**TG 18:0_18:2_22:5**

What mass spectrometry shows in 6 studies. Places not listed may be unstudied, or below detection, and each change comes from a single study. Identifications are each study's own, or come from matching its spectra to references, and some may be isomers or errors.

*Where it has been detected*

• MDA-MB-468 cells (Homo sapiens)  1 study
• subcutaneous adipose tissue (Homo sapiens)  1 study
• visceral adipose tissue (Homo sapiens)  1 study
• blood serum (Homo sapiens)  1 study
• adrenal gland (Mus musculus)  1 study
• kidney (Mus musculus)  1 study
• retina (Mus musculus)  1 study
• pancreatic tumor cancer cells (Mus musculus)  1 study